# ACTL7B, Actin-like protein 7B in Homo sapiens

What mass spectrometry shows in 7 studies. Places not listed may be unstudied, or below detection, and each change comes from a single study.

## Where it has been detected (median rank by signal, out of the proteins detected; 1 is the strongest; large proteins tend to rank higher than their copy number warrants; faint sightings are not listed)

- testis [no. 2200 of 5700 (1 study)]
- sperm [no. 2100 of 5000 (4 studies, 1000 to 3200)]
- COR-L24 cells [no. 4400 of 8500 (1 study)]

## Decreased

- hypospermatogenesis vs obstructive azoospermia with normal spermatogenesis [formalin-fixed paraffin-embedded testis biopsies from men with azoospermia]: 3.9× (n=9)
- Sertoli cell only syndrome vs obstructive azoospermia with normal spermatogenesis [formalin-fixed paraffin-embedded testis biopsies from men with azoospermia]: 7.8× (n=9)